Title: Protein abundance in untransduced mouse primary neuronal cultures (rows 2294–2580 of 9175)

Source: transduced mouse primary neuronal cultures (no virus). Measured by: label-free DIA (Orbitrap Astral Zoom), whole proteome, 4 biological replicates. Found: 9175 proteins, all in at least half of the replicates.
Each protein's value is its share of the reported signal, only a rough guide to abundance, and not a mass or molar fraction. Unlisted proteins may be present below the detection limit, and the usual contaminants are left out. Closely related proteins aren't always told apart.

• Bcap29 – B-cell receptor-associated protein 29 [62 ppm]
• Vps45 – Vacuolar protein sorting-associated protein 45 [61 ppm]
• Ptprd – Receptor-type tyrosine-protein phosphatase delta [61 ppm]
• Eif4b – Eukaryotic translation initiation factor 4B [61 ppm]
• Ccdc6 – Coiled-coil domain-containing protein 6 [61 ppm]
• Gbf1 – Golgi-specific brefeldin A-resistance guanine nucleotide exchange factor 1 [61 ppm]
• Acp2 – Lysosomal acid phosphatase [61 ppm]
• Fam169a – Soluble lamin-associated protein of 75 kDa [61 ppm]
• Map4k4 – Mitogen-activated protein kinase kinase kinase kinase 4 [61 ppm]
• Hdac6 – Protein deacetylase HDAC6 [61 ppm]
• Scfd1 – Sec1 family domain-containing protein 1 [61 ppm]
• Vcl – Vinculin [61 ppm]
• Mrpl28 – Large ribosomal subunit protein bL28m [61 ppm]
• Blvrb – Flavin reductase (NADPH) [61 ppm]
• Eps15l1 – Epidermal growth factor receptor substrate 15-like 1 [61 ppm]
• Prr12 – Proline-rich protein 12 [61 ppm]
• Mbd2 – Methyl-CpG-binding domain protein 2 [61 ppm]
• Metap2 – Methionine aminopeptidase 2 [61 ppm]
• Mrps9 – Small ribosomal subunit protein uS9m [61 ppm]
• Sbf1 – Myotubularin-related protein 5 [61 ppm]
• Cap2 – Adenylyl cyclase-associated protein 2 [61 ppm]
• Pde2a – cGMP-dependent 3',5'-cyclic phosphodiesterase [61 ppm]
• Tor1aip1 – Torsin-1A-interacting protein 1 [61 ppm]
• Pip4p2 – Type 2 phosphatidylinositol 4,5-bisphosphate 4-phosphatase [61 ppm]
• Pitrm1 – Presequence protease, mitochondrial [61 ppm]
• Ezr – Ezrin [61 ppm]
• Rasgrf2 – Ras-specific guanine nucleotide-releasing factor 2 [61 ppm]
• Plxnd1 – Plexin-D1 [60 ppm]
• Nrdc – Nardilysin [60 ppm]
• Osbp – Oxysterol-binding protein 1 [60 ppm]
• Gabbr2 – Gamma-aminobutyric acid type B receptor subunit 2 [60 ppm]
• Tars2 – Threonine--tRNA ligase, mitochondrial [60 ppm]
• Selenot – Thioredoxin reductase-like selenoprotein T [60 ppm]
• Plxna2 – Plexin-A2 [60 ppm]
• Serinc1 – Serine incorporator 1 [60 ppm]
• Eif3k – Eukaryotic translation initiation factor 3 subunit K [60 ppm]
• Scamp3 – Secretory carrier-associated membrane protein 3 [60 ppm]
• Exoc2 – Exocyst complex component 2 [60 ppm]
• Kxd1 – KxDL motif-containing protein 1 [60 ppm]
• Isoc1 – Isochorismatase domain-containing protein 1 [60 ppm]
• Ptprs – Receptor-type tyrosine-protein phosphatase S [60 ppm]
• Jup – Junction plakoglobin [60 ppm]
• Vps4a – Vacuolar protein sorting-associated protein 4A [60 ppm]
• Impdh1 – Inosine-5'-monophosphate dehydrogenase 1 [60 ppm]
• Ostc – Oligosaccharyltransferase complex subunit OSTC [60 ppm]
• Pgp – Glycerol-3-phosphate phosphatase [60 ppm]
• Atxn2 – Ataxin-2 [60 ppm]
• Prrc2c – Protein PRRC2C [60 ppm]
• Rasgrp2 – RAS guanyl-releasing protein 2 [60 ppm]
• Carm1 – Histone-arginine methyltransferase CARM1 [60 ppm]
• Gpx4 – Phospholipid hydroperoxide glutathione peroxidase GPX4 [60 ppm]
• Ppp1r21 – Protein phosphatase 1 regulatory subunit 21 [60 ppm]
• Apc2 – Adenomatous polyposis coli protein 2 [60 ppm]
• Pi4k2a – Phosphatidylinositol 4-kinase type 2-alpha [60 ppm]
• Aplp2 – Amyloid beta precursor like protein 2 [60 ppm]
• Septin8 – Septin-8 [59 ppm]
• Mrpl23 – Large ribosomal subunit protein uL23m [59 ppm]
• Sf3a2 – Splicing factor 3A subunit 2 [59 ppm]
• Exog – Nuclease EXOG, mitochondrial [59 ppm]
• Nagk – N-acetyl-D-glucosamine kinase [59 ppm]
• Macrod2 – ADP-ribose glycohydrolase MACROD2 [59 ppm]
• Rasa1 [59 ppm]
• Alad – Delta-aminolevulinic acid dehydratase [59 ppm]
• Srp14 – Signal recognition particle 14 kDa protein [59 ppm]
• Bcs1l – Mitochondrial chaperone BCS1 [59 ppm]
• Nfasc – Neurofascin [59 ppm]
• Tmem256 – Transmembrane protein 256 [59 ppm]
• Dpm1 – Dolichol-phosphate mannosyltransferase subunit 1 [59 ppm]
• Znf326 – DBIRD complex subunit ZNF326 [59 ppm]
• Wdr19 – WD repeat-containing protein 19 [59 ppm]
• Pds5b – Sister chromatid cohesion protein PDS5 homolog B [59 ppm]
• Ube2z – Ubiquitin-conjugating enzyme E2 Z [59 ppm]
• Map2k4 – Dual specificity mitogen-activated protein kinase kinase 4 [59 ppm]
• Epn2 – Epsin-2 [59 ppm]
• Msi2 – RNA-binding protein Musashi homolog 2 [58 ppm]
• Pten – Phosphatidylinositol 3,4,5-trisphosphate 3-phosphatase and dual-specificity protein phosphatase PTEN [58 ppm]
• Mms19 – MMS19 nucleotide excision repair protein homolog [58 ppm]
• Yif1b – Protein YIF1B [58 ppm]
• Slc27a4 – Long-chain fatty acid transport protein 4 [58 ppm]
• Agpat1 – 1-acyl-sn-glycerol-3-phosphate acyltransferase alpha [58 ppm]
• Efnb3 – Ephrin-B3 [58 ppm]
• Trim67 – Tripartite motif-containing protein 67 [58 ppm]
• Ccdc134 – Coiled-coil domain-containing protein 134 [58 ppm]
• Gsr – Glutathione reductase, mitochondrial [58 ppm]
• Ndufa7 – NADH dehydrogenase [ubiquinone] 1 alpha subcomplex subunit 7 [58 ppm]
• Tenm1 – Teneurin-1 [58 ppm]
• Clptm1l – Lipid scramblase CLPTM1L [58 ppm]
• Lysmd1 – LysM and putative peptidoglycan-binding domain-containing protein 1 [58 ppm]
• Rdx – Radixin [58 ppm]
• Chd4 – Chromodomain-helicase-DNA-binding protein 4 [58 ppm]
• Ppp6r3 – Serine/threonine-protein phosphatase 6 regulatory subunit 3 [58 ppm]
• Golga4 – Golgin subfamily A member 4 [58 ppm]
• Prpf3 – U4/U6 small nuclear ribonucleoprotein Prp3 [58 ppm]
• Rab33a – Ras-related protein Rab-33A [58 ppm]
• Ufl1 – E3 UFM1-protein ligase 1 [58 ppm]
• Mrps31 – Small ribosomal subunit protein mS31 [58 ppm]
• Rdh14 – Retinol dehydrogenase 14 [58 ppm]
• Vps37c – Vacuolar protein sorting-associated protein 37C [57 ppm]
• Aacs – Acetoacetyl-CoA synthetase [57 ppm]
• Vps41 – Vacuolar protein sorting-associated protein 41 homolog [57 ppm]
• Gatd1 – Glutamine amidotransferase-like class 1 domain-containing protein 1 [57 ppm]
• Epn1 – Epsin-1 [57 ppm]
• Chst2 – Carbohydrate sulfotransferase 2 [57 ppm]
• Wdr13 – WD repeat-containing protein 13 [57 ppm]
• Lypla1 – Acyl-protein thioesterase 1 [57 ppm]
• Brd3os [57 ppm]
• Akap11 [57 ppm]
• Kdelr2 – ER lumen protein-retaining receptor 2 [57 ppm]
• Nmral1 – NmrA-like family domain-containing protein 1 [57 ppm]
• RO60 – RNA-binding protein Ro60 [57 ppm]
• Gng12 – Guanine nucleotide-binding protein G(I)/G(S)/G(O) subunit gamma-12 [57 ppm]
• Psme1 – Proteasome activator complex subunit 1 [57 ppm]
• Znf609 – Zinc finger protein 609 [57 ppm]
• Clasrp – CLK4-associating serine/arginine rich protein [57 ppm]
• Xrn2 – 5'-3' exoribonuclease 2 [57 ppm]
• Aarsd1 – Alanyl-tRNA editing protein Aarsd1 [57 ppm]
• Gosr1 – Golgi SNAP receptor complex member 1 [57 ppm]
• Sigmar1 – Sigma non-opioid intracellular receptor 1 [57 ppm]
• Rc3h2 – Roquin-2 [57 ppm]
• Glo1 – Lactoylglutathione lyase [57 ppm]
• Dgke – Diacylglycerol kinase epsilon [57 ppm]
• Ica1 – Islet cell autoantigen 1 [57 ppm]
• Ptbp1 – Polypyrimidine tract-binding protein 1 [57 ppm]
• Emc8 – ER membrane protein complex subunit 8 [57 ppm]
• Patl1 – Protein PAT1 homolog 1 [57 ppm]
• Dhx36 – ATP-dependent DNA/RNA helicase DHX36 [57 ppm]
• Dnajc9 – DnaJ homolog subfamily C member 9 [56 ppm]
• Rnpep – Aminopeptidase B [56 ppm]
• Tamalin – General receptor for phosphoinositides 1-associated scaffold protein [56 ppm]
• Atp9a – Probable phospholipid-transporting ATPase IIA [56 ppm]
• Alyref – THO complex subunit 4 [56 ppm]
• Micos13 – MICOS complex subunit MIC13 [56 ppm]
• Copg2 – Coatomer subunit gamma-2 [56 ppm]
• Mrps12 – Small ribosomal subunit protein uS12m [56 ppm]
• Me1 – NADP-dependent malic enzyme [56 ppm]
• Vps50 – Syndetin [56 ppm]
• Nup35 – Nucleoporin NUP35 [56 ppm]
• Tprg1l – Tumor protein p63-regulated gene 1-like protein [56 ppm]
• Uap1l1 – UDP-N-acetylhexosamine pyrophosphorylase-like protein 1 [56 ppm]
• Mrps17 – Small ribosomal subunit protein uS17m [56 ppm]
• Osbpl1a – Oxysterol-binding protein-related protein 1 [56 ppm]
• Mrpl11 – Large ribosomal subunit protein uL11m [56 ppm]
• Dctn6 – Dynactin subunit 6 [56 ppm]
• Ghitm – Growth hormone-inducible transmembrane protein [56 ppm]
• Bsg – Basigin [56 ppm]
• Txnrd1 – Thioredoxin reductase 1, cytoplasmic [56 ppm]
• Eif4e2 – Eukaryotic translation initiation factor 4E type 2 [56 ppm]
• Dpp8 – Dipeptidyl peptidase 8 [56 ppm]
• Mrrf – Ribosome-recycling factor, mitochondrial [56 ppm]
• Lsm12 – Protein LSM12 [56 ppm]
• Camlg – Guided entry of tail-anchored proteins factor CAMLG [56 ppm]
• Rhou – Rho-related GTP-binding protein RhoU [55 ppm]
• Abcf1 – ATP-binding cassette sub-family F member 1 [55 ppm]
• Phka2 – Phosphorylase b kinase regulatory subunit alpha, liver isoform [55 ppm]
• Vti1a – Vesicle transport through interaction with t-SNAREs homolog 1A [55 ppm]
• Spen – Msx2-interacting protein [55 ppm]
• Sik3 – Serine/threonine-protein kinase SIK3 [55 ppm]
• Puf60 – Poly(U)-binding-splicing factor PUF60 [55 ppm]
• Ubfd1 – Ubiquitin domain-containing protein UBFD1 [55 ppm]
• Atad2b [55 ppm]
• Marcks – Myristoylated alanine-rich C-kinase substrate [55 ppm]
• Cyp46a1 – Cholesterol 24-hydroxylase [55 ppm]
• Sec16a – Protein transport protein Sec16A [55 ppm]
• Acox1 – Peroxisomal acyl-coenzyme A oxidase 1 [55 ppm]
• Vps52 – Vacuolar protein sorting-associated protein 52 homolog [55 ppm]
• Habp2 – Factor VII-activating protease [55 ppm]
• Tmem47 – Transmembrane protein 47 [55 ppm]
• Mrpl34 – Large ribosomal subunit protein bL34m [55 ppm]
• Nes – Nestin [55 ppm]
• Plcxd3 – PI-PLC X domain-containing protein 3 [55 ppm]
• Myo1b – Unconventional myosin-Ib [55 ppm]
• Ddx42 – ATP-dependent RNA helicase DDX42 [55 ppm]
• Mark1 – Serine/threonine-protein kinase MARK1 [55 ppm]
• Slc25a25 – Mitochondrial adenyl nucleotide antiporter SLC25A25 [55 ppm]
• Strn – Striatin [54 ppm]
• F8a1 – 40-kDa huntingtin-associated protein [54 ppm]
• Rab39b – Ras-related protein Rab-39B [54 ppm]
• Gripap1 – GRIP1-associated protein 1 [54 ppm]
• Bscl2 – Seipin [54 ppm]
• Uchl5 – Ubiquitin carboxyl-terminal hydrolase isozyme L5 [54 ppm]
• Fam171a2 – Protein FAM171A2 [54 ppm]
• Pc – Pyruvate carboxylase, mitochondrial [54 ppm]
• Slc16a1 – Monocarboxylate transporter 1 [54 ppm]
• Srp54 – Signal recognition particle subunit SRP54 [54 ppm]
• Aspscr1 – Tether containing UBX domain for GLUT4 [54 ppm]
• Afg3l1 – Mitochondrial inner membrane m-AAA protease component AFG3L1 [54 ppm]
• Nrbp1 – Nuclear receptor-binding protein [54 ppm]
• Pdgfb – Platelet-derived growth factor subunit B [54 ppm]
• Psmd9 – 26S proteasome non-ATPase regulatory subunit 9 [54 ppm]
• Tmeff1 – Tomoregulin-1 [54 ppm]
• Adgrl2 – Adhesion G protein-coupled receptor L2 [54 ppm]
• Abhd6 – Monoacylglycerol lipase ABHD6 [54 ppm]
• Calu – Calumenin [54 ppm]
• Ncor2 – Nuclear receptor corepressor 2 [54 ppm]
• Dynll1 – Dynein light chain 1, cytoplasmic [54 ppm]
• Nrp2 – Neuropilin-2 [54 ppm]
• Umps – Uridine 5'-monophosphate synthase [54 ppm]
• Cc2d1a – Coiled-coil and C2 domain-containing protein 1A [54 ppm]
• Klhl7 – Kelch-like protein 7 [54 ppm]
• Ppp1r12a – Protein phosphatase 1 regulatory subunit 12A [54 ppm]
• Rasal1 – RasGAP-activating-like protein 1 [54 ppm]
• Gpt – Alanine aminotransferase 1 [53 ppm]
• Fech – Ferrochelatase, mitochondrial [53 ppm]
• Nrxn2 [53 ppm]
• Abraxas2 – BRISC complex subunit Abraxas 2 [53 ppm]
• Sugp1 – SURP and G-patch domain-containing protein 1 [53 ppm]
• Micos10 – MICOS complex subunit Mic10 [53 ppm]
• Vps13c – Intermembrane lipid transfer protein VPS13C [53 ppm]
• Cnot9 – CCR4-NOT transcription complex subunit 9 [53 ppm]
• Diaph1 – Protein diaphanous homolog 1 [53 ppm]
• G3bp1 – Ras GTPase-activating protein-binding protein 1 [53 ppm]
• Tmed4 – Transmembrane emp24 domain-containing protein 4 [53 ppm]
• Anp32a – Acidic leucine-rich nuclear phosphoprotein 32 family member A [53 ppm]
• Grip1 – Glutamate receptor-interacting protein 1 [53 ppm]
• Snrpf – Small nuclear ribonucleoprotein F [53 ppm]
• Fn3k – Fructosamine-3-kinase [53 ppm]
• Slc22a17 – Solute carrier family 22 member 17 [53 ppm]
• Tbca – Tubulin-specific chaperone A [53 ppm]
• Calb2 – Calretinin [53 ppm]
• Pcca – Propionyl-CoA carboxylase alpha chain, mitochondrial [53 ppm]
• Lpcat1 – Lysophosphatidylcholine acyltransferase 1 [53 ppm]
• Camsap2 – Calmodulin-regulated spectrin-associated protein 2 [53 ppm]
• Thoc3 – THO complex subunit 3 [53 ppm]
• Nav3 – Neuron navigator 3 [53 ppm]
• Dnajc16 – DnaJ homolog subfamily C member 16 [53 ppm]
• Usp47 – Ubiquitin carboxyl-terminal hydrolase 47 [53 ppm]
• Gosr2 – Golgi SNAP receptor complex member 2 [52 ppm]
• Rbm42 – RNA-binding protein 42 [52 ppm]
• Mtfp1 – Mitochondrial fission process protein 1 [52 ppm]
• Syt5 – Synaptotagmin-5 [52 ppm]
• Echdc2 – Enoyl-CoA hydratase domain-containing protein 2, mitochondrial [52 ppm]
• Asah1 – Acid ceramidase [52 ppm]
• Mcat – Malonyl-CoA-acyl carrier protein transacylase, mitochondrial [52 ppm]
• Mrpl38 – Large ribosomal subunit protein mL38 [52 ppm]
• Xpo5 – Exportin-5 [52 ppm]
• Shank2 – SH3 and multiple ankyrin repeat domains protein 2 [52 ppm]
• Dusp3 – Dual specificity protein phosphatase 3 [52 ppm]
• Rab8b – Ras-related protein Rab-8B [52 ppm]
• Slc7a8 – Large neutral amino acids transporter small subunit 2 [52 ppm]
• Ube2v1 – Ubiquitin-conjugating enzyme E2 variant 1 [52 ppm]
• Hdgf – Hepatoma-derived growth factor [52 ppm]
• Dab2ip – Disabled homolog 2-interacting protein [52 ppm]
• Vcpip1 – Deubiquitinating protein VCPIP1 [52 ppm]
• Elp4 – Elongator complex protein 4 [52 ppm]
• Rcor3 – REST corepressor 3 [52 ppm]
• Rgma – Repulsive guidance molecule A [52 ppm]
• Sltm – SAFB-like transcription modulator [52 ppm]
• Plscr3 – Phospholipid scramblase 3 [52 ppm]
• Ydjc – Carbohydrate deacetylase [52 ppm]
• Arsa – Arylsulfatase A [52 ppm]
• Dpp10 – Inactive dipeptidyl peptidase 10 [51 ppm]
• Armcx2 – Armadillo repeat-containing X-linked protein 2 [51 ppm]
• Vps16 – Vacuolar protein sorting-associated protein 16 homolog [51 ppm]
• Utp3 – Something about silencing protein 10 [51 ppm]
• Fnbp1l – Formin-binding protein 1-like [51 ppm]
• Anp32b – Acidic leucine-rich nuclear phosphoprotein 32 family member B [51 ppm]
• Smarcd3 – SWI/SNF-related matrix-associated actin-dependent regulator of chromatin subfamily D member 3 [51 ppm]
• Nlgn3 – Neuroligin-3 [51 ppm]
• Npc2 – NPC intracellular cholesterol transporter 2 [51 ppm]
• Hsd17b7 – 3-keto-steroid reductase/17-beta-hydroxysteroid dehydrogenase 7 [51 ppm]
• Abhd11 – sn-1-specific diacylglycerol lipase ABHD11 [51 ppm]
• Rhof – Rho-related GTP-binding protein RhoF [51 ppm]
• Rab23 – Ras-related protein Rab-23 [51 ppm]
• Coq9 – Ubiquinone biosynthesis protein COQ9, mitochondrial [51 ppm]
• Metap1 – Methionine aminopeptidase 1 [51 ppm]
• Ndufa1 – NADH dehydrogenase [ubiquinone] 1 alpha subcomplex subunit 1 [51 ppm]
• Naa50 – N-alpha-acetyltransferase 50 [51 ppm]
• Taok1 – Serine/threonine-protein kinase TAO1 [51 ppm]
• Zdhhc9 – Palmitoyltransferase ZDHHC9 [51 ppm]
• Pfas – Phosphoribosylformylglycinamidine synthase [51 ppm]
• Calb1 – Calbindin [51 ppm]
• Lrrfip1 – Leucine-rich repeat flightless-interacting protein 1 [51 ppm]
• Cers6 – Ceramide synthase 6 [51 ppm]
• Banf1 – Barrier-to-autointegration factor [51 ppm]
• Dhx57 – Putative ATP-dependent RNA helicase DHX57 [51 ppm]
• Bcl9 – B-cell CLL/lymphoma 9 protein [51 ppm]
• Slc6a9 – Sodium- and chloride-dependent glycine transporter 1 [51 ppm]
• Abhd13 – Protein ABHD13 [51 ppm]
• Phactr1 – Phosphatase and actin regulator 1 [50 ppm]
• P4ha1 – Prolyl 4-hydroxylase subunit alpha-1 [50 ppm]
• Marcksl1 – MARCKS-related protein [50 ppm]
• Rfc3 – Replication factor C subunit 3 [50 ppm]
• Gk – Glycerol kinase [50 ppm]
• Gramd1a – Protein Aster-A [50 ppm]
• Traf3ip1 – TRAF3-interacting protein 1 [50 ppm]
• Cog5 – Conserved oligomeric Golgi complex subunit 5 [50 ppm]
• Cracdl [50 ppm]